# Mus musculus Znf319 (Zinc finger protein 319) [Q9ERR8]

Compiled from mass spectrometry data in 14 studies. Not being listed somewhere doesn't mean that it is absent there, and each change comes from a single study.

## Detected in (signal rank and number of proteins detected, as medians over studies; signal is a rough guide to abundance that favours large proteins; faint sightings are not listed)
* Th17 cells; rank 3900 of 6000 (1 study)
* CD4+ T cells; rank 5000 of 7600 (2 studies, 4600 to 5400)
* CD8+ T cells; rank 5400 of 7700 (1 study)
* hepatoma cells; rank 5800 of 8600 (1 study)

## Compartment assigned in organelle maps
* nucleus; liver

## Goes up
* Acly shRNA knockdown vs control — mouse C3H10T1/2 cells — 2× (n=3)
* Ndufs4 knockout vs non-targeting control — allograft tumors of mouse melanoma cells grown in C57BL/6 mice — 1.4× (n=4)
* early pachytene vs zygotene spermatocytes — sorted male germ cells from mouse testis — 3.1× (n=3)

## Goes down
* LPS and IL-4 (24 h) vs naive — CD19+ B cells sorted from lymph nodes of adult C57BL/6 mice — 2.2× (n=3)
* anti-CD40 (40 h) vs naive — B cells purified from lymph nodes of adult C57BL/6 mice — 3.4× (n=3)
* anti-IgM (40 h) vs naive — B cells purified from lymph nodes of adult C57BL/6 mice — 8.2× (n=3)
* anti-IgM + anti-CD40 (40 h) vs naive — B cells purified from lymph nodes of adult C57BL/6 mice — 3.6× (n=3)
* anti-IgM + anti-CD40 + IL-4 (40 h) vs naive — B cells purified from lymph nodes of adult C57BL/6 mice — 2.5× (n=3)
* anti-IgM + IL-4 (40 h) vs naive — B cells purified from lymph nodes of adult C57BL/6 mice — 1.5× (n=3)
* bleomycin (21 days) vs PBS, in wild type — lung of adult C57BL/6J mice — 1.5× (n=3)
* CpG vs mock — MutuDC dendritic cell line from mouse — 2.4× (n=3)

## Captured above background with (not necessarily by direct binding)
* anti-JARID2 IP vs IgG control IP — immunoprecipitations from nuclear extracts of mouse E14 embryonic stem cells — quantified only in JARID2 WT (n=3)
* PROX1 pull-down vs control IgG — anti-PROX1 and control IgG chromatin pull-downs from crosslinked nuclear extracts of liver of adult C57BL/6N mice — quantified only in PROX1 (n=4)